Title: Protein abundance in human A498 renal cell carcinoma cells [1-469 of 3289]

A498 is a human clear cell renal cell carcinoma line. Untreated cells were lysed in urea buffer, digested with trypsin and analysed as whole-cell lysate by label-free mass spectrometry. The lysate accompanied a phosphotyrosine profiling study used to rank active kinases for drug-combination design.

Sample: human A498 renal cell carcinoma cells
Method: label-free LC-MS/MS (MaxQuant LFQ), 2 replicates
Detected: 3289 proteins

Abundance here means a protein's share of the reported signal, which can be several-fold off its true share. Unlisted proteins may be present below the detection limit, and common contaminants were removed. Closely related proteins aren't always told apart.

gene	protein_name	share (%)
VIM/PRPH/KRT78	Vimentin	4.5
ACTB/POTEKP	Actin, cytoplasmic 1	4.4
GAPDH	Glyceraldehyde-3-phosphate dehydrogenase	2.6
PKM	Pyruvate kinase PKM	1.8
ALDOA/ALDOB	Fructose-bisphosphate aldolase A	1.7
AKR1B10	Aldo-keto reductase family 1 member B10	1.6
ALDH1A1	Aldehyde dehydrogenase 1A1	1.5
TUBA1B/TUBA4B	Tubulin alpha-1B chain	1.3
EEF1A1/EEF1A1P5	Elongation factor 1-alpha 1	1.2
MYH9/ACIN1/MYH4/…	Myosin-9	1.2
FLNA	Filamin-A	1.1
HSPA8	Heat shock cognate 71 kDa protein	1.1
PPIA/PPIAL4F/PPIAL4C/…	Peptidyl-prolyl cis-trans isomerase A	1.1
ENO1	Alpha-enolase	1.1
TUBB4B	Tubulin beta-4B chain	1
ANXA2/ANXA2P2	Annexin A2	0.99
AKR1B1	Aldo-keto reductase family 1 member B1	0.93
ANXA1	Annexin A1	0.89
PRDX1	Peroxiredoxin-1	0.81
HSP90AA1/HSP90AA2P/HSP90AA5P/…	Heat shock protein HSP 90-alpha	0.8
LDHA/LDHAL6A/LDHC	L-lactate dehydrogenase A chain	0.79
AHNAK/NRIP1	Neuroblast differentiation-associated protein AHNAK	0.74
EEF2	Elongation factor 2	0.72
ACTN4/ACTN3	Alpha-actinin-4	0.71
PFN1	Profilin-1	0.61
HSP90AB1/HSP90AB3P	Heat shock protein HSP 90-beta	0.57
HSPD1	60 kDa heat shock protein, mitochondrial	0.56
LGALS1	Galectin-1	0.54
HSPB1	Heat shock protein beta-1	0.54
PLEC	Plectin	0.53
PGK1/PGK2	Phosphoglycerate kinase 1	0.52
LMNA	Prelamin-A/C	0.51
NAMPT	Nicotinamide phosphoribosyltransferase	0.48
KRT8/KRT6C	Keratin, type II cytoskeletal 8	0.47
AKR1C1	Aldo-keto reductase family 1 member C1	0.47
TPI1	Triosephosphate isomerase	0.46
YWHAZ	14-3-3 protein zeta/delta	0.45
CLTC	Clathrin heavy chain 1	0.41
HNRNPA2B1	Heterogeneous nuclear ribonucleoproteins A2/B1	0.4
P4HB	Protein disulfide-isomerase	0.4
ACTA1/ACTC1/ACTG2/…	Actin, alpha skeletal muscle	0.39
LDHB	L-lactate dehydrogenase B chain	0.39
H4C1	Histone H4	0.37
NME2/NME2P1	Nucleoside diphosphate kinase B	0.35
PGAM1/PGAM2/PGAM4	Phosphoglycerate mutase 1	0.34
EIF4A1	Eukaryotic initiation factor 4A-I	0.34
HSPA5	Endoplasmic reticulum chaperone BiP	0.33
H2BC5	Histone H2B type 1-D	0.33
KRT18/KRT35	Keratin, type I cytoskeletal 18	0.33
UGDH	UDP-glucose 6-dehydrogenase	0.32
MSN	Moesin	0.32
TKT	Transketolase	0.31
H2AC14/H2AC12/H2AJ/…	Histone H2A type 1-J	0.31
HNRNPA1/HNRNPA1L2	Heterogeneous nuclear ribonucleoprotein A1	0.31
TPM3	Tropomyosin alpha-3 chain	0.3
EIF5A/EIF5AL1	Eukaryotic translation initiation factor 5A-1	0.3
VCP	Transitional endoplasmic reticulum ATPase	0.3
CFL1	Cofilin-1	0.29
ANXA5	Annexin A5	0.29
YWHAE	14-3-3 protein epsilon	0.28
SPTBN1	Spectrin beta chain, non-erythrocytic 1	0.28
RACK1	Small ribosomal subunit protein RACK1	0.27
TXN	Thioredoxin	0.27
CAPG	Macrophage-capping protein	0.27
FASN	Fatty acid synthase	0.27
HNRNPK	Heterogeneous nuclear ribonucleoprotein K	0.26
SQSTM1	Sequestosome-1	0.25
GPI	Glucose-6-phosphate isomerase	0.25
NCL	Nucleolin	0.24
FLNC	Filamin-C	0.24
NPM1	Nucleophosmin	0.24
TUBB/TUBB8B	Tubulin beta chain	0.23
RPL4	Large ribosomal subunit protein uL4	0.23
TXNRD1	Thioredoxin reductase 1, cytoplasmic	0.23
WDR1	WD repeat-containing protein 1	0.22
ACLY	ATP-citrate synthase	0.22
CALR	Calreticulin	0.21
TMSB10	Thymosin beta-10	0.21
MDH2	Malate dehydrogenase, mitochondrial	0.21
TAGLN2	Transgelin-2	0.21
TLN1	Talin-1	0.21
HNRNPU	Heterogeneous nuclear ribonucleoprotein U	0.21
MYL6	Myosin light polypeptide 6	0.2
DPYSL3/DPYS	Dihydropyrimidinase-related protein 3	0.2
HSPA9	Stress-70 protein, mitochondrial	0.2
VDAC1	Non-selective voltage-gated ion channel VDAC1	0.2
PRDX6	Peroxiredoxin-6	0.2
TALDO1	Transaldolase	0.19
SLC3A2	Amino acid transporter heavy chain SLC3A2	0.19
YWHAQ	14-3-3 protein theta	0.19
SPTAN1	Spectrin alpha chain, non-erythrocytic 1	0.19
PDIA3	Protein disulfide-isomerase A3	0.19
RPSA	Small ribosomal subunit protein uS2	0.19
CALM3/CALM2/CALM1/…	Calmodulin-3	0.18
TRIM28	Transcription intermediary factor 1-beta	0.18
G6PD	Glucose-6-phosphate 1-dehydrogenase	0.18
HSPE1	10 kDa heat shock protein, mitochondrial	0.18
HSPA1B/HSPA1A	Heat shock 70 kDa protein 1B	0.17
FLNB	Filamin-B	0.17
RPLP2	Large ribosomal subunit protein P2	0.17
SOD1	Superoxide dismutase [Cu-Zn]	0.17
EEF1G	Elongation factor 1-gamma	0.17
GLS	Glutaminase kidney isoform, mitochondrial	0.17
RPL6	Large ribosomal subunit protein eL6	0.17
HMGB1/HMGB1P1	High mobility group protein B1	0.16
RAN	GTP-binding nuclear protein Ran	0.16
RPS3A	Small ribosomal subunit protein eS1	0.16
RPS8	Small ribosomal subunit protein eS8	0.16
RPL7A	Large ribosomal subunit protein eL8	0.16
PDLIM1	PDZ and LIM domain protein 1	0.15
IQGAP1	Ras GTPase-activating-like protein IQGAP1	0.15
DYNC1H1	Cytoplasmic dynein 1 heavy chain 1	0.15
SND1	Staphylococcal nuclease domain-containing protein 1	0.15
ATP5F1B	ATP synthase F(1) complex subunit beta, mitochondrial	0.15
MYOF	Myoferlin	0.15
GFPT1	Glutamine--fructose-6-phosphate aminotransferase [isomerizing] 1	0.15
PA2G4	Proliferation-associated protein 2G4	0.14
RPL7	Large ribosomal subunit protein uL30	0.14
FABP5/FABP5P3	Fatty acid-binding protein 5	0.14
VCL	Vinculin	0.14
TUBB8	Tubulin beta-8 chain	0.14
HSP90B1/HSP90B2P	Endoplasmin	0.14
CLIC1	Chloride intracellular channel protein 1	0.14
FSCN1	Fascin	0.14
RPS3	Small ribosomal subunit protein uS3	0.14
UCHL1	Ubiquitin carboxyl-terminal hydrolase isozyme L1	0.13
CCT2	T-complex protein 1 subunit beta	0.13
EEF1D	Elongation factor 1-delta	0.13
CD44	CD44 antigen	0.13
NAP1L1	Nucleosome assembly protein 1-like 1	0.13
RPL5	Large ribosomal subunit protein uL18	0.13
RPL3/RPL3L	Large ribosomal subunit protein uL3	0.13
PABPC1/PABPC3/PABPC1L	Polyadenylate-binding protein 1	0.13
H1-2/H1-6/H1-1	Histone H1.2	0.13
DDX5	Probable ATP-dependent RNA helicase DDX5	0.13
MYL12A/MYL12B	Myosin regulatory light chain 12A	0.13
HNRNPH1	Heterogeneous nuclear ribonucleoprotein H	0.13
HNRNPC	Heterogeneous nuclear ribonucleoproteins C1/C2	0.13
HLA-A	HLA class I histocompatibility antigen, A alpha chain	0.13
HNRNPD	Heterogeneous nuclear ribonucleoprotein D0	0.13
HSPA4	Heat shock 70 kDa protein 4	0.12
GDI2	Rab GDP dissociation inhibitor beta	0.12
PRKDC	DNA-dependent protein kinase catalytic subunit	0.12
GSR	Glutathione reductase, mitochondrial	0.12
RPLP0/RPLP0P6	Large ribosomal subunit protein uL10	0.12
HNRNPA3	Heterogeneous nuclear ribonucleoprotein A3	0.12
MIF	Macrophage migration inhibitory factor	0.12
PDIA4	Protein disulfide-isomerase A4	0.12
CCT8	T-complex protein 1 subunit theta	0.12
RPL12	Large ribosomal subunit protein uL11	0.12
ACTN1/ACTN2	Alpha-actinin-1	0.12
PCBP1/PCBP4	Poly(rC)-binding protein 1	0.12
KPNB1	Importin subunit beta-1	0.12
PGD	6-phosphogluconate dehydrogenase, decarboxylating	0.11
RPL10A	Large ribosomal subunit protein uL1	0.11
MAP1B	Microtubule-associated protein 1B	0.11
RPS12	Small ribosomal subunit protein eS12	0.11
RPS2	Small ribosomal subunit protein uS5	0.11
CCT3	T-complex protein 1 subunit gamma	0.11
SLC25A5/SLC25A31	ADP/ATP translocase 2	0.11
SFPQ	Splicing factor, proline- and glutamine-rich	0.11
PFKP	ATP-dependent 6-phosphofructokinase, platelet type	0.11
HNRNPM	Heterogeneous nuclear ribonucleoprotein M	0.11
NQO1	NAD(P)H dehydrogenase [quinone] 1	0.11
HINT1	Adenosine 5'-monophosphoramidase HINT1	0.11
RPL27	Large ribosomal subunit protein eL27	0.11
RPS4X/RPS4Y2	Small ribosomal subunit protein eS4, X isoform	0.11
CBR1	Carbonyl reductase [NADPH] 1	0.11
PLS3	Plastin-3	0.11
ATP5F1A	ATP synthase F(1) complex subunit alpha, mitochondrial	0.11
SERPINH1	Serpin H1	0.11
RPS27A/UBA52/UBB/…	Ubiquitin-ribosomal protein eS31 fusion protein	0.1
CKAP4	Cytoskeleton-associated protein 4	0.1
DHX9	ATP-dependent RNA helicase A	0.1
RPL13	Large ribosomal subunit protein eL13	0.1
EPRS1	Bifunctional glutamate/proline--tRNA ligase	0.099
HNRNPL	Heterogeneous nuclear ribonucleoprotein L	0.099
RPL18	Large ribosomal subunit protein eL18	0.099
TUBA1C	Tubulin alpha-1C chain	0.098
SDCBP	Syntenin-1	0.098
CCT5	T-complex protein 1 subunit epsilon	0.097
RPL8	Large ribosomal subunit protein uL2	0.097
ARF1/ARF3	ADP-ribosylation factor 1	0.097
XRCC5	X-ray repair cross-complementing protein 5	0.096
CALU	Calumenin	0.093
RPS9	Small ribosomal subunit protein uS4	0.092
XRCC6	X-ray repair cross-complementing protein 6	0.092
NHERF1	Na(+)/H(+) exchange regulatory cofactor NHE-RF1	0.091
CAP1	Adenylyl cyclase-associated protein 1	0.09
COTL1	Coactosin-like protein	0.088
ANXA4	Annexin A4	0.086
MDH1	Malate dehydrogenase, cytoplasmic	0.086
ATIC	Bifunctional purine biosynthesis protein ATIC	0.086
HSPH1	Heat shock protein 105 kDa	0.086
S100A11	Protein S100-A11	0.086
EPHX1	Epoxide hydrolase 1	0.086
CBX3	Chromobox protein homolog 3	0.085
AKR1C3/AKR1C4	Aldo-keto reductase family 1 member C3	0.085
AHCY	Adenosylhomocysteinase	0.085
LRPPRC	Leucine-rich PPR motif-containing protein, mitochondrial	0.085
CCT6A	T-complex protein 1 subunit zeta	0.084
PSMD2	26S proteasome non-ATPase regulatory subunit 2	0.084
RCN1	Reticulocalbin-1	0.084
H3C15	Histone H3.2	0.083
TPT1/TPT1P8	Translationally-controlled tumor protein	0.083
CCT4	T-complex protein 1 subunit delta	0.083
MVP	Major vault protein	0.082
CCT7	T-complex protein 1 subunit eta	0.082
PRDX3	Thioredoxin-dependent peroxide reductase, mitochondrial	0.082
EIF4G1	Eukaryotic translation initiation factor 4 gamma 1	0.082
VDAC2	Non-selective voltage-gated ion channel VDAC2	0.081
YWHAG	14-3-3 protein gamma	0.081
CTSD	Cathepsin D	0.08
RPL17	Large ribosomal subunit protein uL22	0.08
RPS18	Small ribosomal subunit protein uS13	0.08
STIP1	Stress-induced-phosphoprotein 1	0.079
UBA1	Ubiquitin-like modifier-activating enzyme 1	0.079
LRRC59	Leucine-rich repeat-containing protein 59	0.078
YBX1	Y-box-binding protein 1	0.078
RTN4	Reticulon-4	0.078
TRIP6	Thyroid receptor-interacting protein 6	0.078
TCP1	T-complex protein 1 subunit alpha	0.077
RNH1	Ribonuclease inhibitor	0.076
ILF3	Interleukin enhancer-binding factor 3	0.076
IDH1	Isocitrate dehydrogenase [NADP] cytoplasmic	0.076
EEF1B2	Elongation factor 1-beta	0.075
TGM2/TGM5	Protein-glutamine gamma-glutamyltransferase 2	0.075
RPS11	Small ribosomal subunit protein uS17	0.074
COPA	Coatomer subunit alpha	0.074
RPS13	Small ribosomal subunit protein uS15	0.073
YWHAB	14-3-3 protein beta/alpha	0.073
CANX	Calnexin	0.072
PTBP1	Polypyrimidine tract-binding protein 1	0.072
SYNCRIP	Heterogeneous nuclear ribonucleoprotein Q	0.071
TPM4	Tropomyosin alpha-4 chain	0.071
PYGB	Glycogen phosphorylase, brain form	0.071
ITGB1	Integrin beta-1	0.071
EIF3A	Eukaryotic translation initiation factor 3 subunit A	0.071
PAICS	Bifunctional phosphoribosylaminoimidazole carboxylase/phosphoribosylaminoimidazole succinocarboxamide synthetase	0.07
PDIA6	Protein disulfide-isomerase A6	0.07
CAVIN1	Caveolae-associated protein 1	0.07
S100A10	Protein S100-A10	0.07
CSE1L	Exportin-2	0.07
RPS6	Small ribosomal subunit protein eS6	0.07
RANBP1	Ran-specific GTPase-activating protein	0.069
ATP1A1/ATP1A3/ATP1A2/…	Sodium/potassium-transporting ATPase subunit alpha-1	0.068
ANXA6	Annexin A6	0.068
SEPTIN9	Septin-9	0.068
PLIN3	Perilipin-3	0.067
BLVRB	Flavin reductase (NADPH)	0.067
ACAD9	Complex I assembly factor ACAD9, mitochondrial	0.066
PTGES3	Prostaglandin E synthase 3	0.066
PARK7	Parkinson disease protein 7	0.066
EIF3B	Eukaryotic translation initiation factor 3 subunit B	0.066
STAT1/STAT4	Signal transducer and activator of transcription 1-alpha/beta	0.065
EEF1A2	Elongation factor 1-alpha 2	0.065
RPL10/RPL10L	Large ribosomal subunit protein uL16	0.065
RPL23A	Large ribosomal subunit protein uL23	0.065
DPYSL2	Dihydropyrimidinase-related protein 2	0.064
TPM1	Tropomyosin alpha-1 chain	0.064
RPL21	Large ribosomal subunit protein eL21	0.064
CORO1C/CORO6	Coronin-1C	0.063
ASPH	Aspartyl/asparaginyl beta-hydroxylase	0.063
RPL32	Large ribosomal subunit protein eL32	0.063
EZR	Ezrin	0.062
DDX3X/DDX3Y/DDX4	ATP-dependent RNA helicase DDX3X	0.062
DSTN	Destrin	0.062
RARS1	Arginine--tRNA ligase, cytoplasmic	0.062
RPS19	Small ribosomal subunit protein eS19	0.062
HNRNPF	Heterogeneous nuclear ribonucleoprotein F	0.062
HDGF/HDGFL3	Hepatoma-derived growth factor	0.062
ZYX	Zyxin	0.061
PCBP2/PCBP3	Poly(rC)-binding protein 2	0.061
RPL30	Large ribosomal subunit protein eL30	0.061
ARPC1B	Actin-related protein 2/3 complex subunit 1B	0.061
ACTR3/ACTR3B/ACTR3C	Actin-related protein 3	0.06
DDX39A	ATP-dependent RNA helicase DDX39A	0.06
GARS1	Glycine--tRNA ligase	0.06
SEPTIN2	Septin-2	0.06
IARS1	Isoleucine--tRNA ligase, cytoplasmic	0.06
RPS16	Small ribosomal subunit protein uS9	0.06
PSAT1	Phosphoserine aminotransferase	0.06
ADH5	Alcohol dehydrogenase class-3	0.059
FUS	RNA-binding protein FUS	0.059
NONO	Non-POU domain-containing octamer-binding protein	0.059
G3BP1	Ras GTPase-activating protein-binding protein 1	0.059
RPL15	Large ribosomal subunit protein eL15	0.059
RPS14	Small ribosomal subunit protein uS11	0.059
MATR3	Matrin-3	0.058
GANAB	Neutral alpha-glucosidase AB	0.058
SET	Protein SET	0.058
LIMA1	LIM domain and actin-binding protein 1	0.058
PPIB	Peptidyl-prolyl cis-trans isomerase B	0.058
EIF2S3/EIF2S3B	Eukaryotic translation initiation factor 2 subunit 3	0.057
CAPN2	Calpain-2 catalytic subunit	0.057
GLUD1/GLUD2	Glutamate dehydrogenase 1, mitochondrial	0.056
RPL24	Large ribosomal subunit protein eL24	0.056
YBX3/YBX2	Y-box-binding protein 3	0.056
PSMA5	Proteasome subunit alpha type-5	0.056
PCNA	Proliferating cell nuclear antigen	0.056
RPL9	Large ribosomal subunit protein uL6	0.056
RPS15A	Small ribosomal subunit protein uS8	0.056
ST13/ST13P5/ST13P4	Hsc70-interacting protein	0.056
MTPN	Myotrophin	0.055
SHMT2	Serine hydroxymethyltransferase, mitochondrial	0.055
CRYZ	Quinone oxidoreductase	0.055
PPP2R1A	Serine/threonine-protein phosphatase 2A 65 kDa regulatory subunit A alpha isoform	0.055
CNDP2	Cytosolic non-specific dipeptidase	0.054
LMNB1	Lamin-B1	0.054
IDH2	Isocitrate dehydrogenase [NADP], mitochondrial	0.054
IPO5	Importin-5	0.054
RPL11	Large ribosomal subunit protein uL5	0.054
CAT	Catalase	0.053
RPL23	Large ribosomal subunit protein uL14	0.053
HADHA	Trifunctional enzyme subunit alpha, mitochondrial	0.053
CAD	Multifunctional protein CAD	0.053
RPL14	Large ribosomal subunit protein eL14	0.053
RPL18A	Large ribosomal subunit protein eL20	0.053
EFTUD2	116 kDa U5 small nuclear ribonucleoprotein component	0.052
CAPZB	F-actin-capping protein subunit beta	0.052
PRKCSH	Glucosidase 2 subunit beta	0.052
DARS1	Aspartate--tRNA ligase, cytoplasmic	0.052
PPA1	Inorganic pyrophosphatase	0.052
PTGR1	Prostaglandin reductase 1	0.052
NDRG1	Protein NDRG1	0.052
TUFM	Elongation factor Tu, mitochondrial	0.051
KHSRP	Far upstream element-binding protein 2	0.051
RAB7A	Ras-related protein Rab-7a	0.051
TFRC	Transferrin receptor protein 1	0.051
ARHGDIA	Rho GDP-dissociation inhibitor 1	0.051
RPL13A/RPL13AP3	Large ribosomal subunit protein uL13	0.051
EIF3C/EIF3CL	Eukaryotic translation initiation factor 3 subunit C	0.05
VAT1	Synaptic vesicle membrane protein VAT-1 homolog	0.05
TARS1	Threonine--tRNA ligase 1, cytoplasmic	0.05
RHOA	Transforming protein RhoA	0.05
RPS25	Small ribosomal subunit protein eS25	0.05
RBMX/RBMXL1/RBMXL2/…	RNA-binding motif protein, X chromosome	0.049
PSMD1	26S proteasome non-ATPase regulatory subunit 1	0.049
GART	Trifunctional purine biosynthetic protein adenosine-3	0.049
TUBB2A	Tubulin beta-2A chain	0.049
CACYBP	Calcyclin-binding protein	0.049
STRAP	Serine-threonine kinase receptor-associated protein	0.049
MAP4	Microtubule-associated protein 4	0.049
PSMA6	Proteasome subunit alpha type-6	0.049
CAPZA1	F-actin-capping protein subunit alpha-1	0.049
RPL26L1	Ribosomal protein uL24-like	0.048
ARHGAP1	Rho GTPase-activating protein 1	0.048
FHL2	Four and a half LIM domains protein 2	0.048
RPS20	Small ribosomal subunit protein uS10	0.048
AARS1	Alanine--tRNA ligase, cytoplasmic	0.048
GOT2	Aspartate aminotransferase, mitochondrial	0.048
PHB1	Prohibitin 1	0.047
LASP1	LIM and SH3 domain protein 1	0.047
EIF4H	Eukaryotic translation initiation factor 4H	0.047
COPB1	Coatomer subunit beta	0.046
PSMA1	Proteasome subunit alpha type-1	0.046
SF3B3	Splicing factor 3B subunit 3	0.046
PSMA7/PSMA8	Proteasome subunit alpha type-7	0.046
ACTR2	Actin-related protein 2	0.046
ANPEP	Aminopeptidase N	0.046
CAPRIN1	Caprin-1	0.046
COPB2	Coatomer subunit beta'	0.046
RPS21	Small ribosomal subunit protein eS21	0.045
MTHFD1	C-1-tetrahydrofolate synthase, cytoplasmic	0.045
RRBP1/NIN	Ribosome-binding protein 1	0.045
DDX21	Nucleolar RNA helicase 2	0.044
ACADVL	Very long-chain specific acyl-CoA dehydrogenase, mitochondrial	0.044
AKR1D1	Aldo-keto reductase family 1 member D1	0.044
MAT2A/MAT1A	S-adenosylmethionine synthase isoform type-2	0.043
TBCA	Tubulin-specific chaperone A	0.043
TXNDC5	Thioredoxin domain-containing protein 5	0.043
SF3B1	Splicing factor 3B subunit 1	0.043
AP2B1	AP-2 complex subunit beta	0.043
NACA/NACA4P	Nascent polypeptide-associated complex subunit alpha	0.043
RPS7	Small ribosomal subunit protein eS7	0.042
SEPTIN7/SEPTIN14	Septin-7	0.042
VARS1	Valine--tRNA ligase	0.042
IPO7	Importin-7	0.042
SLC2A1	Solute carrier family 2, facilitated glucose transporter member 1	0.042
CAV1/CAV3	Caveolin-1	0.042
ALYREF	THO complex subunit 4	0.042
RPL35	Large ribosomal subunit protein uL29	0.042
RAC1	Ras-related C3 botulinum toxin substrate 1	0.041
MYO1C	Unconventional myosin-Ic	0.041
GNB1/GNB3	Guanine nucleotide-binding protein G(I)/G(S)/G(T) subunit beta-1	0.04
KPNA2	Importin subunit alpha-1	0.04
NPEPPS/NPEPPSL1	Puromycin-sensitive aminopeptidase	0.04
FUBP1	Far upstream element-binding protein 1	0.04
HNRNPAB	Heterogeneous nuclear ribonucleoprotein A/B	0.04
H2BC17	Histone H2B type 1-O	0.04
PSMD11	26S proteasome non-ATPase regulatory subunit 11	0.04
PHGDH	D-3-phosphoglycerate dehydrogenase	0.04
GSPT1/GSPT2	Eukaryotic peptide chain release factor GTP-binding subunit ERF3A	0.039
TXNDC17	Thioredoxin domain-containing protein 17	0.039
PSMC2	26S proteasome regulatory subunit 7	0.039
MAPRE1	Microtubule-associated protein RP/EB family member 1	0.039
OLA1	Obg-like ATPase 1	0.039
PHB2	Prohibitin-2	0.039
RPS5	Small ribosomal subunit protein uS7	0.039
SQOR	Sulfide:quinone oxidoreductase, mitochondrial	0.039
BTF3	Transcription factor BTF3	0.039
PPIF	Peptidyl-prolyl cis-trans isomerase F, mitochondrial	0.039
CAND1/CAND2	Cullin-associated NEDD8-dissociated protein 1	0.038
FKBP4	Peptidyl-prolyl cis-trans isomerase FKBP4	0.038
PRMT1	Protein arginine N-methyltransferase 1	0.038
PDLIM5	PDZ and LIM domain protein 5	0.038
GSTO1	Glutathione S-transferase omega-1	0.038
KARS1	Lysine--tRNA ligase	0.038
PPP2CA	Serine/threonine-protein phosphatase 2A catalytic subunit alpha isoform	0.038
DNAJA1	DnaJ homolog subfamily A member 1	0.038
PPP1CA	Serine/threonine-protein phosphatase PP1-alpha catalytic subunit	0.038
ILF2	Interleukin enhancer-binding factor 2	0.038
GNB2	Guanine nucleotide-binding protein G(I)/G(S)/G(T) subunit beta-2	0.037
YWHAH	14-3-3 protein eta	0.037
DDX1	ATP-dependent RNA helicase DDX1	0.037
MCM2	DNA replication licensing factor MCM2	0.037
RTCB	RNA-splicing ligase RtcB homolog	0.037
PEBP1	Phosphatidylethanolamine-binding protein 1	0.037
CTTN	Src substrate cortactin	0.037
SNRNP200	U5 small nuclear ribonucleoprotein 200 kDa helicase	0.037
RPL27A	Large ribosomal subunit protein uL15	0.037
NCEH1	Neutral cholesterol ester hydrolase 1	0.037
EIF3I	Eukaryotic translation initiation factor 3 subunit I	0.037
PDCD6IP	Programmed cell death 6-interacting protein	0.037
SERBP1	SERPINE1 mRNA-binding protein 1	0.036
UBA6	Ubiquitin-like modifier-activating enzyme 6	0.036
RPL38	Large ribosomal subunit protein eL38	0.036
CPNE3/CPNE5/CPNE2/…	Copine-3	0.036
BSG	Basigin	0.036
MYL1/MYL3	Myosin light chain 1/3, skeletal muscle isoform	0.036
DDB1	DNA damage-binding protein 1	0.036
HNRNPA0	Heterogeneous nuclear ribonucleoprotein A0	0.036
RPL37A/RPL37AP8	Large ribosomal subunit protein eL43	0.036
UQCRC1	Cytochrome b-c1 complex subunit 1, mitochondrial	0.036
FH	Fumarate hydratase, mitochondrial	0.036
MCM7	DNA replication licensing factor MCM7	0.035
EIF3L	Eukaryotic translation initiation factor 3 subunit L	0.035
RPL36	Large ribosomal subunit protein eL36	0.035
CS	Citrate synthase, mitochondrial	0.035
DHX15	ATP-dependent RNA helicase DHX15	0.035
AIMP1	Aminoacyl tRNA synthase complex-interacting multifunctional protein 1	0.035
TMPO	Lamina-associated polypeptide 2, isoform alpha	0.035
RAB2A	Ras-related protein Rab-2A	0.035
ITGA3	Integrin alpha-3	0.035
NUP205	Nuclear pore complex protein Nup205	0.035
MCM4/MCM8	DNA replication licensing factor MCM4	0.035
GNAI2	Guanine nucleotide-binding protein G(i) subunit alpha-2	0.035
HDLBP	Vigilin	0.035
EIF3D	Eukaryotic translation initiation factor 3 subunit D	0.035
LAP3	Cytosol aminopeptidase	0.035
PSMC5	26S proteasome regulatory subunit 8	0.035
RPL28	Large ribosomal subunit protein eL28	0.035
EHD1	EH domain-containing protein 1	0.035
PRPS2	Ribose-phosphate pyrophosphokinase 2	0.035
CTNNA1/CTNNA2/CTNNA3	Catenin alpha-1	0.034
RAB1B/RAB1C	Ras-related protein Rab-1B	0.034
CAPNS1/CAPNS2	Calpain small subunit 1	0.034
RPL31	Large ribosomal subunit protein eL31	0.034
ARPC2	Actin-related protein 2/3 complex subunit 2	0.034
ITGAV	Integrin alpha-V	0.034
ATP6V1A	V-type proton ATPase catalytic subunit A	0.033
RBBP7	Histone-binding protein RBBP7	0.033
RPN1	Dolichyl-diphosphooligosaccharide--protein glycosyltransferase subunit 1	0.033
SRSF1	Serine/arginine-rich splicing factor 1	0.033
PRPF8	Pre-mRNA-processing-splicing factor 8	0.033
PARP1	Poly [ADP-ribose] polymerase 1	0.033
PSME1	Proteasome activator complex subunit 1	0.033
RNPEP	Aminopeptidase B	0.033
EIF2S1	Eukaryotic translation initiation factor 2 subunit 1	0.033

Besides vimentin, actin and glycolytic enzymes, the detoxifying enzymes aldehyde dehydrogenase 1A1 and aldo-keto reductases B10 and B1 are among the most abundant proteins. Annexin A1 and galectin-1 are also prominent.